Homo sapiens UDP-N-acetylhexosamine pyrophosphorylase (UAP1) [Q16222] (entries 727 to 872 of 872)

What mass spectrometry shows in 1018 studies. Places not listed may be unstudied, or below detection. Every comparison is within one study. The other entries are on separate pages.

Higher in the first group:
- human UM-Chor1 chordoma cells expressing Cas9; TBXT-inhibiting DARPin D4 vs control DARPin E3_5, both with non-targeting sgRNA: 2.3-fold (n=3)
- human UM-Chor1 chordoma cells expressing Cas9; TBXT-inhibiting DARPin D4 vs control DARPin E3_5, both with IGFBP3 knockout: 2.1-fold (n=3)
- human VCaP prostate cancer cells after 2 days in hormone-deprived medium; 1 nM R1881 for 28 h vs DMSO: 2.1-fold (n=3)

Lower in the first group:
- human 1BR3-hTERT immortalized fibroblasts; 6 Gy irradiation (48 h) vs untreated, in PBRM1 knockout cells: 1.8-fold (n=2)
- human 22Rv1 prostate cancer cells expressing CRISPRi; PTGES3 CRISPRi knockdown vs control sgRNA: 1.9-fold (n=3)
- human A375 melanoma cells; vemurafenib (24 h) vs untreated: 1.6-fold (n=3)
- human A549-ACE2 cells; DZNep vs vehicle, SARS-CoV infected: quantified only in SARS-CoV vehicle (n=4)
- human A673 Ewing sarcoma cells with doxycycline-inducible EWSR1-FLI1 shRNA; doxycycline-induced EWSR1-FLI1 knockdown vs untreated: 1.7-fold (n=3)
- human acute myeloid leukaemia cells; TGS1 knockdown vs control shRNA: 2.5-fold (n=3)
- human ASC/TERT1 adipose-derived mesenchymal stem cells carrying an empty vector; osteogenic induction for 14 days vs growth medium (day 0), mock control cells: 2.4-fold (n=3)
- human ASC/TERT1 adipose-derived mesenchymal stem cells carrying a control shRNA vector; osteogenic induction for 14 days vs growth medium (day 0), control shRNA cells: 2.4-fold (n=3)
- human bone marrow-derived mesenchymal stromal cells expanded in culture; adipogenic differentiation (14 days) vs undifferentiated: 2.1-fold (n=5)
- human CHLA-10 Ewing sarcoma cells with doxycycline-inducible EWSR1-FLI1 shRNA; doxycycline-induced EWSR1-FLI1 knockdown vs untreated: 2.2-fold (n=3)
- colon tissue from colorectal cancer patients; colorectal cancer tumor vs adjacent normal tissue: 1.5-fold (n=45)
- colorectal carcinoma tissue vs colorectal adenoma tissue; colorectal cancer vs adenoma: 1.5-fold (n=30)
- colorectal adenocarcinoma tissue of colorectal cancer patients vs colonic mucosa of colorectal cancer patients; colorectal adenocarcinoma vs matched benign colonic mucosa: 1.7-fold (n=15)
- 10-week cortical organoids differentiated from human induced pluripotent stem cells vs human induced pluripotent stem cells (UCLiOO017-A-1 line); cortical organoids (BrainPhys medium) vs undifferentiated iPSCs: 5.3-fold (n=3)
- CT5-3hTERT cancer-associated fibroblast spheroids; everolimus vs DMSO: 1.7-fold (n=3)
- cultured human cancer cells carrying mutant p53 R273H; p62 knockdown vs control shRNA: 2.2-fold (n=2)
- cultured human cancer cells carrying mutant p53 R273H; p53 and p62 double knockdown vs control shRNA: 2.4-fold (n=2)
- cultured human cells; FBL knockdown vs scrambled control, 48 h: 1.3-fold (n=3)
- cultured human cells; FBL knockdown vs scrambled control, 96 h: 1.6-fold (n=3)
- cultured human cells; STM METTL3 inhibitor vs DMSO: 1.3-fold (n=4)
- human Daoy medulloblastoma cells; LIN28B siRNA vs non-targeting control siRNA: 2.1-fold (n=3)
- normal human dermal fibroblasts cultured in vitro; conversion into adipocyte-like cells vs non-converted fibroblasts: 2.1-fold (n=6)
- human neocortex-derived neuroepithelial stem cell cultures; 30 days of differentiation vs undifferentiated stem cells: 5.3-fold (n=3)
- human neocortex-derived neuroepithelial stem cell cultures; 60 days of differentiation vs undifferentiated stem cells: 7.7-fold (n=3)
- human neocortex-derived neuroepithelial stem cell cultures; 90 days of differentiation vs undifferentiated stem cells: 4.9-fold (n=3)
- human neocortex-derived neuroepithelial stem cell cultures; 120 days of differentiation vs undifferentiated stem cells: 6.3-fold (n=2)
- normal human epidermal keratinocytes cultured from neonatal foreskin; Q-VD-OPh vs DMSO vehicle: quantified only in DMSO vehicle (n=3)
- FACS-sorted erythroid cells from in vitro differentiation of human CD34+ hematopoietic stem and progenitor cells; polychromatophilic stage vs late basophilic stage: 1.9-fold (n=4)
- human EW-3 Ewing sarcoma cells with doxycycline-inducible EWSR1-ERG shRNA; doxycycline-induced EWSR1-ERG knockdown vs untreated: 2.2-fold (n=3)
- microdissected parenchymal regions of pancreas from pancreatic ductal adenocarcinoma patients; neoplastic parenchyma vs histologically healthy acinar parenchyma: 1.9-fold (n=9)
- human HEK293 cells; MRPS27 knockout vs wild type: 2.8-fold (n=4)
- human HEK293T cells; chronic heat stress 39 °C for 4 days vs 37 °C, wild type: 1.6-fold (n=3)
- human HEK293T cells; chronic heat stress 39 °C for 4 days vs 37 °C, Hsp90α knockout: 1.6-fold (n=3)
- differentiated human HepaRG hepatocyte-like cells; high-dose deoxynivalenol vs DMSO vehicle: 1.5-fold (n=4)
- human HL-60 clone 15 cells; sodium butyrate (0.5 mM, 5 days) vs undifferentiated: 2.4-fold (n=4)
- human HL-60 clone 15 cells; sodium butyrate plus IL-5 (5 days) vs undifferentiated: 2.5-fold (n=4)
- human HT-1080 fibrosarcoma cells; miR-940 overexpression vs control pre-miR transfection: 1.5-fold (n=4)
- human HT-1080 fibrosarcoma cells; RSL3 vs vehicle (DMSO): 1.6-fold (n=3)
- human imBMEP-A immortalized bone marrow erythroid progenitor cells; day 7 vs day 0 of differentiation: 59-fold (n=8)
- NP-40-soluble fraction of human IMR90 lung fibroblasts; replicative senescent vs proliferative: 1.6-fold (n=4)
- NP-40-soluble fraction of human IMR90 lung fibroblasts; replicative senescent vs proliferative, both ATP-supplemented: 1.5-fold (n=4)
- total lysate of human IMR90 lung fibroblasts; replicative senescent vs proliferative: 1.6-fold (n=4)
- induced hepatocytes differentiated from human iPSCs in culture vs human induced pluripotent stem cells; induced hepatocytes vs iPSCs, both control: quantified only in iPSC control (n=5)
- human hiPSC-derived Ngn2-induced neurons vs human hiPSCs; Ngn2-induced neurons (18 days) vs hiPSCs: 2.5-fold (n=2)
- human iPSC-derived cells carrying doxycycline-inducible NGN2, cultured feeder-free; day 7 of neuronal induction vs undifferentiated iPSCs: 2.2-fold (n=3)
- human iPSC-derived cells carrying doxycycline-inducible NGN2, cultured feeder-free; day 14 of neuronal induction vs undifferentiated iPSCs: 1.5-fold (n=3)
- human NGN3-inducible iPSC-derived neurons (NGN3m line) differentiated in culture; day 5 vs day 3 of doxycycline-induced NGN3 differentiation: 2.2-fold (n=3)
- human Ff-I01 iPSCs differentiated into hepatocyte-like cells in 2D culture; day 7 of differentiation vs day 0 iPSCs: 2.4-fold (n=3)
- human Ff-I01 iPSCs differentiated into hepatocyte-like cells in 2D culture; day 9 of differentiation vs day 0 iPSCs: 2.6-fold (n=3)
- human Ff-I01 iPSCs differentiated into hepatocyte-like cells in 2D culture; day 11 of differentiation vs day 0 iPSCs: 3-fold (n=3)
- human Ff-I01 iPSCs differentiated into hepatocyte-like cells in 2D culture; day 13 of differentiation vs day 0 iPSCs: 2.1-fold (n=3); this study has 2 more such comparisons
- human K029A melanoma cells; pitavastatin (24 h) vs DMSO, in BRAF-inhibitor resistant cells: 1.3-fold (n=3)
- human K562 cells with SNORD127 gene inactivated; PMA vs untreated, in SNORD127-inactivated cells: 2.1-fold (n=3)
- human K562 cells with SNORD98 gene inactivated; PMA vs untreated, in SNORD98-inactivated cells: 2-fold (n=4)
- human K562 cells with SNORD91A gene inactivated; PMA vs untreated, in SNORD91A-inactivated cells: 2.1-fold (n=4)
- immortalized human KM155C25 skeletal muscle satellite cells; differentiation day 1 (24 h) vs proliferating myoblasts (day -1): 1.9-fold (n=3)
- immortalized human KM155C25 skeletal muscle satellite cells; differentiation day 2 (48 h) vs proliferating myoblasts (day -1): 2.7-fold (n=3)
- immortalized human KM155C25 skeletal muscle satellite cells; differentiation day 3 (72 h) vs proliferating myoblasts (day -1): 3.3-fold (n=3)
- immortalized human KM155C25 skeletal muscle satellite cells; differentiation day 4 (96 h) vs proliferating myoblasts (day -1): 3.6-fold (n=3)
- liver tissue from patients with hepatocellular carcinoma; hepatocellular carcinoma tumor vs adjacent non-tumor tissue: 1.9-fold (n=124)
- immune cell-depleted cell pellets (tumor, hepatocyte and stromal cells) from liver tissue of patients with hepatocellular carcinoma; hepatocellular carcinoma tumor vs adjacent non-tumorous liver: 5.3-fold (n=29)
- RIPA-soluble protein fraction of human liver tissue; severe alcohol-related hepatitis vs healthy liver: 2.2-fold (n=11)
- RIPA-soluble protein fraction of human liver tissue; severe alcohol-related hepatitis vs alcohol-related cirrhosis: 2-fold (n=12)
- human LNCaP prostate cancer cells grown in 2D culture; bicalutamide-resistant vs parental: 15-fold (n=3)
- human LNCaP prostate cancer cells grown in 2D culture; apalutamide-resistant vs parental: 4.8-fold (n=3)
- human LNCaP prostate cancer cells grown as 3D organoids in matrix; bicalutamide-resistant vs parental: 6.7-fold (n=4)
- human LNCaP prostate cancer cells grown as 3D organoids in matrix; apalutamide-resistant vs parental: 6.2-fold (n=4)
- human LNCaP cells; compound T (48 h) vs DMSO: 2.3-fold (n=3)
- human LUHMES cells differentiated towards neurons in culture; day 15 of differentiation vs day 0, wild type: 3.2-fold (n=3)
- human MDA-MB-231 breast cancer cells; palbociclib (7 days) vs DMSO, in serum-containing medium: 1.6-fold (n=2)
- human MDA-MB-231 breast cancer cells; palbociclib (7 days) vs DMSO, serum-free medium for the last 24 h: 1.3-fold (n=3)
- human MDA-MB-231 breast cancer cells vs human MCF-10A breast epithelial cells; MDA-MB-231 triple-negative breast cancer cells vs non-tumorigenic MCF-10A cells: 1.9-fold (n=9)
- human MDA-MB-231 triple-negative breast cancer cells; radioresistant vs parental (radiosensitive): 2.4-fold (n=3)
- human MOLM-14 acute myeloid leukemia cells; 100 nM crenolanib vs DMSO control: 1.4-fold (n=3)
- human MOLM-14 acute myeloid leukemia cells; crenolanib plus HPI-1 combination vs DMSO control: 1.7-fold (n=3)
- immortalized human skeletal muscle cells (7304.1 line) in differentiation medium vs immortalized human skeletal muscle cells (7304.1 line) in proliferation medium; differentiation medium vs proliferation medium: 1.8-fold (n=3)
- primary human myotubes differentiated in culture from skeletal muscle myoblasts in serum-free medium; day 10 vs day 1 of differentiation, without IGF1: 1.8-fold (n=4)
- primary human myotubes differentiated in culture from skeletal muscle myoblasts in serum-free medium; day 10 vs day 1 of differentiation, with IGF1: 1.6-fold (n=4)
- human PANC-1 pancreatic cancer cells; RMC-7977 (168 h) vs DMSO: 1.5-fold (n=3)
- formalin-fixed paraffin-embedded pancreas tissue from people; acinar cell carcinoma vs normal: 1.8-fold (n=9)
- formalin-fixed paraffin-embedded pancreas tissue from people; pancreatoblastoma vs normal: 4.1-fold (n=9)
- formalin-fixed paraffin-embedded pancreas tissue from people; pancreatic ductal adenocarcinoma vs normal: 3.1-fold (n=9)
- formalin-fixed paraffin-embedded pancreas tissue from people; pancreatoblastoma vs acinar cell carcinoma: 2.2-fold (n=10)
- human pancreatic ductal adenocarcinoma cells; sotorasib (3 days) vs DMSO: 1.8-fold (n=3)
- human PaTu-8902 pancreatic cancer cells; 500 nM brequinar (7 days) vs DMSO: 1.7-fold (n=3)
- human PaTu-8902 pancreatic cancer cells; 5 uM brequinar (7 days) vs DMSO: 1.7-fold (n=3)
- human POE Ewing sarcoma cells with doxycycline-inducible EWSR1-FLI1 shRNA; doxycycline-induced EWSR1-FLI1 knockdown vs untreated: 1.8-fold (n=3)
- orthotopic tumours from human LNCaP prostate cancer cells grown in the prostate of male nude mice; castration-resistant LNCaP-AI vs hormone-naive LNCaP tumours: 4.2-fold (n=3)
- orthotopic tumours from human VCaP prostate cancer cells grown in the prostate of male nude mice; castration-resistant VCaP-CR vs hormone-naive VCaP tumours: 5.4-fold (n=3)
- human RC-K8 lymphoma cell clones; ZNF217 knockout vs wild type: 1.3-fold (n=4)
- human ReNcell neural stem cells differentiated into neurons; day 3 vs day 0 of neuronal induction, 2D culture: 2.3-fold (n=2)
- human ReNcell neural stem cells differentiated into neurons; day 8 vs day 0 of neuronal induction, 2D culture: 2.8-fold (n=2)
- human ReNcell neural stem cells differentiated into neurons; day 18 vs day 0 of neuronal induction, 2D culture: 2.1-fold (n=2)
- human ReNcell neural stem cells differentiated into neurons; day 3 vs day 0 of neuronal induction, 3D culture: 1.7-fold (n=2); this study has 2 more such comparisons
- in vitro differentiated human SGBS adipocytes; 10 µM TBBPA vs DMSO (4 days): 1.5-fold (n=4)
- in vitro differentiated human SGBS adipocytes; 10 µM TCBPA vs DMSO (8 days): 1.6-fold (n=4)
- human SH-SY5Y neuroblastoma cells; retinoic acid (7 days) vs vehicle: 5.8-fold (n=3)
- human SH-SY5Y neuroblastoma cells; differentiated vs undifferentiated, wild type: 2.1-fold (n=3)
- human SH-SY5Y neuroblastoma cells; retinoic acid in 10% FBS for 6 days vs undifferentiated: 1.8-fold (n=3)
- human SH-SY5Y neuroblastoma cells; retinoic acid in 3% FBS for 6 days vs undifferentiated: 1.9-fold (n=3)
- human SK-ES-1 Ewing sarcoma cells with doxycycline-inducible EWSR1-FLI1 shRNA; doxycycline-induced EWSR1-FLI1 knockdown vs untreated: 2-fold (n=3)
- human SK-N-BE2 neuroblastoma cells; VZV infection (22 h) vs uninfected: 1.6-fold (n=4)
- sonicate fluid from arthroplasty components removed at revision surgery from people; periprosthetic joint infection vs non-infectious arthroplasty failure: 1.8-fold (n=24)
- human SW620 colorectal adenocarcinoma cells vs human SW480 colorectal adenocarcinoma cells; SW620 vs SW480 cells: 1.4-fold (n=3)
- PMA-differentiated human THP-1 macrophages vs human THP-1 cells; PMA-differentiated M0 macrophages vs undifferentiated THP-1 monocytes: 5.8-fold (n=3)
- human U251 glioblastoma cells; 10 µM L41 (72 h) vs untreated: 1.7-fold (n=3)
- culture supernatant of human U937 cells; TNF plus Smac mimetic plus IDN-6556 (3 h) vs untreated: 2.2-fold (n=4)
- human WaGa Merkel cell carcinoma cells; TA shRNA knockdown vs no knockdown, both with doxycycline for 9 days: 2.1-fold (n=3)

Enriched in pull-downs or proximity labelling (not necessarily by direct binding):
- anti-FLAG pull-downs from human 293 cells transfected with FLAG-AK2 vs anti-FLAG pull-downs from human 293 cells transfected with empty vector; FLAG-AK2 pull-down vs empty vector pull-down, both SDA crosslinked in cells: 2.6-fold (n=3)
- streptavidin pull-downs of cell-surface proximity-labelled human MEL562 melanoma cells; TLR7 probe vs IgG control: 6.1-fold (n=3)

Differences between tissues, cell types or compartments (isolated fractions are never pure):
- Homo sapiens; primary adipocytes vs stromal vascular fraction: 4-fold higher (n=7)
- archival FFPE triple-negative breast cancer tissue, laser-microdissected cellular neighborhoods; immune-enriched vs tumor-enriched cellular neighborhood: 1.8-fold lower (n=4)
- Homo sapiens culture medium; CAF secretome vs colorectal cancer cell secretome: 1.4-fold higher (n=9)
- Homo sapiens CD4+ T cells; nucleus vs cytosol, resting cells: 4.9-fold lower (n=3)
- Homo sapiens CD4+ T cells; membrane/organelle fraction vs cytosol, resting cells: 3.4-fold lower (n=3)
- Homo sapiens; embryonic stem cells vs foreskin fibroblasts: quantified only in Fibroblasts (n=3)
- Homo sapiens; fibroblasts vs embryonic stem cells: 4.8-fold higher (n=3)
- Homo sapiens; fibroblasts vs iPSCs: 4.6-fold higher (n=3)
- Homo sapiens; foreskin fibroblasts vs H9 embryonic stem cells: 5.6-fold higher (n=3)
- Homo sapiens; foreskin fibroblasts vs HS980 embryonic stem cells: 5.5-fold higher (n=3)
- Homo sapiens foreskin fibroblasts; nuclear vs cytoplasmic fraction, mock-infected: 5.8-fold lower (n=3)
- Homo sapiens; immortalized HCMEC/D3 cells vs primary HBMVEC: 1.9-fold higher (n=3)
- Homo sapiens; HCT116 vs HCT15 cells, both with BSA vehicle: 2-fold higher (n=6)
- Homo sapiens HEK293F cells; nuclear fraction vs cytoplasmic fraction: 6.5-fold lower (n=4)
- human HEK293T cells expressing cleavable epitope-tagged SEC61b; microsomes vs cell lysate: 1.6-fold lower (n=3)
- Homo sapiens; HepG2 cells vs PH5CH hepatocytes: 1.7-fold lower (n=3)
- Homo sapiens; HLE cells vs PH5CH hepatocytes: 1.8-fold higher (n=3)
- Homo sapiens; HT-29 cells vs iPSCs: 1.7-fold higher (n=3)
- Homo sapiens; Huh-7 Lunet hepatoma cells vs HEK293 cells: quantified only in HEK293 (n=4)
- Homo sapiens; HUVECs vs iPSCs: 13-fold higher (n=3)
- Homo sapiens; hiPS cells vs HEK293 cells, both carrying inducible KRAB-dCas9: 13-fold lower (n=3)
- Homo sapiens; KURAMOCHI vs NIHOVCAR3 cells: 1.7-fold higher (n=6)
- Homo sapiens; MCF-7 vs HEK293 cells: 3.7-fold lower (n=3)
- extracellular vesicles from human MDA-MB-231 breast cancer cells; MoVes vs small EVs: 2.1-fold lower (n=3)
- human neural stem cells; nucleus vs whole cell input: 3.2-fold lower (n=4)
- human neural stem cells; nucleus vs cytosol: 4-fold lower (n=4)
- Homo sapiens; islets vs exocrine tissue, non-pregnant: 2.6-fold lower (n=6)
- Homo sapiens; PC3 vs 22RV1 cells, both vehicle controls in full medium: 15-fold higher (n=2)
- Homo sapiens; RKO cells vs iPSCs: 9.9-fold higher (n=3)
- Homo sapiens; whole adipose tissue vs stromal vascular fraction: 1.9-fold higher (n=7)

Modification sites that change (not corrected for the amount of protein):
- K152 acetylation (Q16222): human HAP1 cells; HDAC3 knockout with catalytically inactive HDAC3 vs wild type: 1.7-fold lower (n=3)
- K180 acetylation (Q16222): human HAP1 cells; HDAC3 knockout with catalytically inactive HDAC3 vs wild type: 2.2-fold lower (n=3)
- Y125 phosphorylation (Q16222): human JMSU1 bladder cancer cells; erdafitinib-resistant vs parental: 5-fold higher (n=3)